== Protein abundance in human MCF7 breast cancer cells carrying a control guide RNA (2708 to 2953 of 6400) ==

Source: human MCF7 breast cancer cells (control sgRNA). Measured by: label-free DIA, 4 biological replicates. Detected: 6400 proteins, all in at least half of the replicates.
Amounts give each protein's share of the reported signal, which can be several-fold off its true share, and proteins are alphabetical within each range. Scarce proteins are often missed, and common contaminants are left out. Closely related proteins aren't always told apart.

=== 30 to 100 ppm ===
Alpha- and gamma-adaptin-binding protein p34 (AAGAB) [Q6PD74]; L-aminoadipate-semialdehyde dehydrogenase-phosphopantetheinyl transferase (AASDHPPT) [Q9NRN7]; ATP-binding cassette sub-family D member 3 (ABCD3) [P28288]; Phosphatidylserine lipase ABHD16A (ABHD16A) [O95870]; BRISC complex subunit Abraxas 2 (ABRAXAS2) [Q15018]; Medium-chain specific acyl-CoA dehydrogenase, mitochondrial (ACADM) [P11310]; Acyl-CoA-binding domain-containing protein 5 (ACBD5) [Q5T8D3]; Malonate--CoA ligase ACSF3, mitochondrial (ACSF3) [Q4G176]; Long-chain-fatty-acid--CoA ligase 4 (ACSL4/ACSL3) [O60488]; 2-aminoethanethiol dioxygenase (ADO) [Q96SZ5]; RNA demethylase ALKBH5 (ALKBH5) [Q6P6C2]; Rho GTPase-activating protein 35 (ARHGAP35) [Q9NRY4]; Rho guanine nucleotide exchange factor 7 (ARHGEF7) [Q14155]; E3 ubiquitin-protein ligase ARIH1 (ARIH1) [Q9Y4X5]; Armadillo repeat-containing protein 1 (ARMC1) [Q9NVT9]; Histone chaperone ASF1B (ASF1B) [Q9NVP2]; Probable bifunctional dTTP/UTP pyrophosphatase/methyltransferase protein (ASMTL) [O95671]; Tether containing UBX domain for GLUT4 (ASPSCR1) [Q9BZE9]; Outer mitochondrial transmembrane helix translocase (ATAD1) [Q8NBU5]; V-type proton ATPase 116 kDa subunit a 2 (ATP6V0A2) [Q9Y487]; Nucleosome-remodeling factor subunit BPTF (BPTF) [Q12830]; UPF0696 protein C11orf68 (C11orf68) [Q9H3H3].
Core-binding factor subunit beta (CBFB) [Q13951]; Chromobox protein homolog 8 (CBX8) [Q9HC52]; Coiled-coil domain-containing protein 22 (CCDC22) [O60826]; Coiled-coil domain-containing protein 86 (CCDC86) [Q9H6F5]; CD276 antigen (CD276) [Q5ZPR3]; CD44 antigen (CD44) [P16070]; Complement decay-accelerating factor (CD55) [P08174]; Translation initiation factor eIF2 assembly protein (CDC123) [O75794]; Ceramide transfer protein (CERT1) [Q9Y5P4]; Cingulin-like protein 1 (CGNL1) [Q0VF96]; Small ribosomal subunit protein mS37 (CHCHD1) [Q96BP2]; Coiled-coil-helix-coiled-coil-helix domain-containing protein 7 (CHCHD7) [Q9BUK0]; Carbohydrate sulfotransferase 14 (CHST14) [Q8NCH0]; Cytosolic iron-sulfur assembly component 2B (CIAO2B) [Q9Y3D0]; Clusterin (CLU) [P10909]; Metal transporter CNNM4 (CNNM4) [Q6P4Q7]; CCR4-NOT transcription complex subunit 3 (CNOT3) [O75175]; Conserved oligomeric Golgi complex subunit 7 (COG7) [P83436]; COMM domain-containing protein 2 (COMMD2) [Q86X83]; Heme A synthase COX15 (COX15) [Q7KZN9]; Cytochrome c oxidase assembly protein COX19 (COX19) [Q49B96]; CWF19-like protein 1 (CWF19L1) [Q69YN2].
Cytochrome b-245 light chain (CYBA) [P13498]; Lanosterol 14-alpha demethylase (CYP51A1) [Q16850]; Death-associated protein kinase 1 (DAPK1) [P53355]; m7GpppX diphosphatase (DCPS) [Q96C86]; Dynactin subunit 4 (DCTN4) [Q9UJW0]; Dynactin subunit 6 (DCTN6) [O00399]; Probable ATP-dependent RNA helicase DDX47 (DDX47) [Q9H0S4]; Probable ATP-dependent RNA helicase DDX49 (DDX49) [Q9Y6V7]; ATP-dependent RNA helicase DDX50 (DDX50) [Q9BQ39]; Dihydroorotate dehydrogenase (quinone), mitochondrial (DHODH) [Q02127]; Death-inducer obliterator 1 (DIDO1) [Q9BTC0]; DNA methyltransferase 1-associated protein 1 (DMAP1) [Q9NPF5]; Protein Dr1 (DR1) [Q01658]; Desmoglein-2 (DSG2) [Q14126]; Ethylmalonyl-CoA decarboxylase (ECHDC1) [Q9NTX5]; EEF1A lysine methyltransferase 4 (EEF1AKMT4) [P0DPD7]; Etoposide-induced protein 2.4 homolog (EI24) [O14681]; ETS-related transcription factor Elf-1 (ELF1) [P32519]; Elongator complex protein 3 (ELP3) [Q9H9T3]; Gamma-enolase (ENO2) [P09104]; Endoplasmic reticulum-Golgi intermediate compartment protein 3 (ERGIC3) [Q9Y282]; Exonuclease 3'-5' domain-containing protein 2 (EXD2) [Q9NVH0].
Exocyst complex component 6 (EXOC6) [Q8TAG9]; Exosome complex component RRP42 (EXOSC7) [Q15024]; Exosome complex component RRP43 (EXOSC8) [Q96B26]; Fatty acyl-CoA reductase 1 (FAR1) [Q8WVX9]; Peptidyl-prolyl cis-trans isomerase FKBP5 (FKBP5) [Q13451]; Gamma-aminobutyric acid receptor-associated protein (GABARAP) [O95166]; Gem-associated protein 4 (GEMIN4) [P57678]; FAD-linked sulfhydryl oxidase ALR (GFER) [P55789]; DNA replication complex GINS protein SLD5 (GINS4) [Q9BRT9]; GDP-mannose 4,6 dehydratase (GMDS) [O60547]; Golgin subfamily A member 3 (GOLGA3) [Q08378]; Golgin subfamily B member 1 (GOLGB1) [Q14789]; Glycogen synthase kinase-3 alpha (GSK3A) [P49840]; General transcription factor IIE subunit 1 (GTF2E1) [P29083]; General transcription factor IIF subunit 1 (GTF2F1) [P35269]; General transcription factor 3C polypeptide 4 (GTF3C4) [Q9UKN8]; HCLS1-associated protein X-1 (HAX1) [O00165]; 3-hydroxyisobutyryl-CoA hydrolase, mitochondrial (HIBCH) [Q6NVY1]; Huntingtin-interacting protein 1 (HIP1/HIP1R) [O00291]; 3-hydroxy-3-methylglutaryl-coenzyme A reductase (HMGCR) [P04035]; Non-histone chromosomal protein HMG-17 (HMGN2) [P05204]; GTPase HRas (HRAS) [P01112].
Iron-sulfur cluster co-chaperone protein HscB (HSCB) [Q8IWL3]; Serine protease HTRA2, mitochondrial (HTRA2) [O43464]; Huntingtin (HTT) [P42858]; 2-hydroxyacyl-CoA lyase 2 (ILVBL) [A1L0T0]; Integrator complex subunit 11 (INTS11) [Q5TA45]; Probable E3 ubiquitin-protein ligase IRF2BPL (IRF2BPL) [Q9H1B7]; Influenza virus NS1A-binding protein (IVNS1ABP) [Q9Y6Y0]; Histone acetyltransferase KAT7 (KAT7) [O95251]; Kinesin-like protein KIF1A (KIF1A) [Q12756]; Chromosome-associated kinesin KIF4A (KIF4A) [O95239]; Protein KRI1 homolog (KRI1) [Q8N9T8]; Lysocardiolipin acyltransferase 1 (LCLAT1) [Q6UWP7]; Galectin-8 (LGALS8) [O00214]; LIM and senescent cell antigen-like-containing domain protein 1 (LIMS1) [P48059]; VIP36-like protein (LMAN2L) [Q9H0V9]; Lysophospholipid acyltransferase 5 (LPCAT3) [Q6P1A2]; E3 ubiquitin-protein ligase LRSAM1 (LRSAM1) [Q6UWE0]; Leucine-rich repeat and WD repeat-containing protein 1 (LRWD1) [Q9UFC0]; Luc7-like protein 3 (LUC7L3) [O95232]; LysM and putative peptidoglycan-binding domain-containing protein 2 (LYSMD2) [Q8IV50]; Mitotic spindle assembly checkpoint protein MAD2A (MAD2L1) [Q13257]; m-AAA protease-interacting protein 1, mitochondrial (MAIP1) [Q8WWC4].
Membrane-bound glycerophospholipid O-acyltransferase 2 (MBOAT2) [Q6ZWT7]; Magnesium-dependent phosphatase 1 (MDP1) [Q86V88]; Protein-L-histidine N-pros-methyltransferase (METTL9) [Q9H1A3]; Major facilitator superfamily domain-containing protein 10 (MFSD10) [Q14728]; Methylmalonyl-CoA mutase, mitochondrial (MMUT) [P22033]; MOB kinase activator 1B (MOB1B/MOB1A) [Q7L9L4]; ATPase MORC2 (MORC2) [Q9Y6X9]; Methylthioribose-1-phosphate isomerase (MRI1) [Q9BV20]; Large ribosomal subunit protein bL20m (MRPL20) [Q9BYC9]; Large ribosomal subunit protein bL21m (MRPL21) [Q7Z2W9]; Large ribosomal subunit protein mL40 (MRPL40) [Q9NQ50]; Large ribosomal subunit protein mL48 (MRPL48) [Q96GC5]; Small ribosomal subunit protein uS12m (MRPS12) [O15235]; Small ribosomal subunit protein mS25 (MRPS25) [P82663]; Small ribosomal subunit protein mS35 (MRPS35) [P82673]; Methylsterol monooxygenase 1 (MSMO1) [Q15800]; 5-formyltetrahydrofolate cyclo-ligase (MTHFS) [P49914]; Poly(A) RNA polymerase, mitochondrial (MTPAP) [Q9NVV4]; N-alpha-acetyltransferase 30 (NAA30) [Q147X3]; Glutamine-dependent NAD(+) synthetase (NADSYN1) [Q6IA69]; Condensin complex subunit 2 (NCAPH) [Q15003]; Nuclear cap-binding protein subunit 3 (NCBP3) [Q53F19].
NADH dehydrogenase [ubiquinone] 1 alpha subcomplex subunit 5 (NDUFA5) [Q16718]; Adaptin ear-binding coat-associated protein 2 (NECAP2) [Q9NVZ3]; Sialidase-1 (NEU1) [Q99519]; NHS-like protein 3 (NHSL3) [Q9P206]; NIF3-like protein 1 (NIF3L1) [Q9GZT8]; Notchless protein homolog 1 (NLE1) [Q9NVX2]; Nucleolar protein 6 (NOL6) [Q9H6R4]; Nucleolar protein 9 (NOP9) [Q86U38]; NPC intracellular cholesterol transporter 2 (NPC2) [P61916]; Neuronal cell adhesion molecule (NRCAM) [Q92823]; Cytosolic 5'-nucleotidase 3A (NT5C3A) [Q9H0P0]; U8 snoRNA-decapping enzyme (NUDT16) [Q96DE0]; FMR1-interacting protein NUFIP2 (NUFIP2) [Q7Z417]; Nuclear pore complex protein Nup107 (NUP107) [P57740]; Nuclear pore complex protein Nup214 (NUP214) [P35658]; Protein O-GlcNAcase (OGA) [O60502]; Optic atrophy 3 protein (OPA3) [Q9H6K4]; P2X purinoceptor 4 (P2RX4) [Q99571]; 4'-phosphopantetheine phosphatase (PANK4) [Q9NVE7]; 2',5'-phosphodiesterase 12 (PDE12) [Q6L8Q7]; Phosphorylated adapter RNA export protein (PHAX) [Q9H814]; 1-phosphatidylinositol 4,5-bisphosphate phosphodiesterase delta-1 (PLCD1) [P51178].
1-phosphatidylinositol 4,5-bisphosphate phosphodiesterase eta-1 (PLCH1) [Q4KWH8]; Phospholipid phosphatase 2 (PLPP2) [O43688]; Polyisoprenoid diphosphate/phosphate phosphohydrolase PLPP6 (PLPP6) [Q8IY26]; Polymerase delta-interacting protein 3 (POLDIP3) [Q9BY77]; DNA-directed RNA polymerase I subunit RPA2 (POLR1B) [Q9H9Y6]; DNA-directed RNA polymerase II subunit RPB3 (POLR2C) [P19387]; DNA-directed RNA polymerases I, II, and III subunit RPABC5 (POLR2L) [P62875]; Protein phosphatase methylesterase 1 (PPME1) [Q9Y570]; RelA-associated inhibitor (PPP1R13L) [Q8WUF5]; PRKR-interacting protein 1 (PRKRIP1) [Q9H875]; Proteasome activator complex subunit 4 (PSME4) [Q14997]; Proteasome assembly chaperone 1 (PSMG1) [O95456]; Proteasome assembly chaperone 2 (PSMG2) [Q969U7]; Periodic tryptophan protein 1 homolog (PWP1) [Q13610]; Periodic tryptophan protein 2 homolog (PWP2) [Q15269]; Peroxisomal membrane protein 2 (PXMP2) [Q9NR77]; Prenylated Rab acceptor protein 1 (RABAC1) [Q9UI14]; Ral GTPase-activating protein subunit beta (RALGAPB) [Q86X10]; Ras GTPase-activating protein 1 (RASA1) [P20936]; Retinoblastoma-binding protein 5 (RBBP5) [Q15291]; RNA-binding protein 12B (RBM12B) [Q8IXT5]; RNA-binding protein 24 (RBM24/RBM38) [Q9BX46].
RNA-binding protein 34 (RBM34) [P42696]; RNA exonuclease 4 (REXO4) [Q9GZR2]; Required for meiotic nuclear division protein 1 homolog (RMND1) [Q9NWS8]; E3 ubiquitin-protein ligase BRE1A (RNF20) [Q5VTR2]; E3 ubiquitin-protein ligase BRE1B (RNF40) [O75150]; mRNA cap guanine-N(7) methyltransferase (RNMT) [O43148]; Ribonuclease P protein subunit p38 (RPP38) [P78345]; Ribosomal protein S6 kinase alpha-1 (RPS6KA1) [Q15418]; RRP15-like protein (RRP15) [Q9Y3B9]; Remodeling and spacing factor 1 (RSF1) [Q96T23]; RUN and FYVE domain-containing protein 2 (RUFY2/RUFY1) [Q8WXA3]; Retinoic acid receptor RXR-alpha (RXRA) [P19793]; SR-related and CTD-associated factor 4 (SCAF4) [O95104]; Nucleoporin SEH1 (SEH1L) [Q96EE3]; Nucleotide exchange factor SIL1 (SIL1) [Q9H173]; Mitochondrial ornithine transporter 1 (SLC25A15) [Q9Y619]; Mitochondrial basic amino acids transporter (SLC25A29) [Q8N8R3]; Long-chain fatty acid transport protein 2 (SLC27A2) [O14975]; Equilibrative nucleoside transporter 1 (SLC29A1) [Q99808]; Kanadaptin (SLC4A1AP) [Q9BWU0]; High affinity cationic amino acid transporter 1 (SLC7A1) [P30825]; STE20-like serine/threonine-protein kinase (SLK) [Q9H2G2].
SWI/SNF complex subunit SMARCC1 (SMARCC1) [Q92922]; Survival motor neuron protein (SMN1) [Q16637]; Survival of motor neuron-related-splicing factor 30 (SMNDC1) [O75940]; SNARE-associated protein Snapin (SNAPIN) [O95295]; Beta-2-syntrophin (SNTB2) [Q13425]; Sorting nexin-17 (SNX17) [Q15036]; Sortilin (SORT1) [Q99523]; SPRY domain-containing protein 7 (SPRYD7) [Q5W111]; Signal recognition particle receptor subunit alpha (SRPRA) [P08240]; RNA polymerase II subunit A C-terminal domain phosphatase SSU72 (SSU72) [Q9NP77]; Signal transducing adapter molecule 2 (STAM2) [O75886]; Stanniocalcin-2 (STC2) [O76061]; TBC1 domain family member 10A (TBC1D10A) [Q9BXI6]; TBC1 domain family member 10B (TBC1D10B) [Q4KMP7]; TBC1 domain family member 15 (TBC1D15) [Q8TC07]; THO complex subunit 6 (THOC6) [Q86W42]; Mitochondrial import inner membrane translocase subunit Tim22 (TIMM22) [Q9Y584]; Transmembrane protein 126A (TMEM126A) [Q9H061]; Transmembrane protein 234 (TMEM234) [Q8WY98]; Proton-transporting V-type ATPase complex assembly regulator TMEM9 (TMEM9) [Q9P0T7]; Transmembrane and ubiquitin-like domain-containing protein 1 (TMUB1) [Q9BVT8]; Thioredoxin-related transmembrane protein 4 (TMX4) [Q9H1E5].
182 kDa tankyrase-1-binding protein (TNKS1BP1) [Q9C0C2]; Tumor protein p53-inducible protein 11 (TP53I11) [O14683]; Quinone oxidoreductase PIG3 (TP53I3) [Q53FA7]; EKC/KEOPS complex subunit TP53RK (TP53RK) [Q96S44]; Trafficking protein particle complex subunit 14 (TRAPPC14) [Q8WVR3]; E3 ubiquitin-protein ligase TRIM56 (TRIM56) [Q9BRZ2]; Thyroid receptor-interacting protein 11 (TRIP11) [Q15643]; Pseudouridylate synthase TRUB1 (TRUB1) [Q8WWH5]; Ubiquitin-conjugating enzyme E2 T (UBE2T) [Q9NPD8]; Ubiquitin-protein ligase E3A (UBE3A) [Q05086]; Ubiquitin conjugation factor E4 A (UBE4A) [Q14139]; Ubiquinol-cytochrome c reductase complex assembly factor 2 (UQCC2) [Q9BRT2]; U3 small nucleolar RNA-associated protein 14 homolog A (UTP14A) [Q9BVJ6]; U3 small nucleolar RNA-associated protein 18 homolog (UTP18) [Q9Y5J1]; Vang-like protein 1 (VANGL1) [Q8TAA9]; Vacuolar protein sorting-associated protein 4B (VPS4B) [O75351]; Vacuolar protein sorting-associated protein 52 homolog (VPS52) [Q8N1B4]; Putative WAS protein family homolog 3 (WASH3P/WASH2P) [C4AMC7]; Pre-mRNA-splicing factor SYF1 (XAB2) [Q9HCS7]; Protein YIPF6 (YIPF6) [Q96EC8]; AN1-type zinc finger protein 1 (ZFAND1) [Q8TCF1]; Zinc finger protein-like 1 (ZFPL1) [O95159].
MYND-type zinc finger-containing chromatin reader ZMYND8 (ZMYND8) [Q9ULU4]; Zinc finger protein 512B (ZNF512B) [Q96KM6]; E3 ubiquitin-protein ligase ZNF598 (ZNF598) [Q86UK7]; Cytoplasmic 60S subunit biogenesis factor ZNF622 (ZNF622) [Q969S3].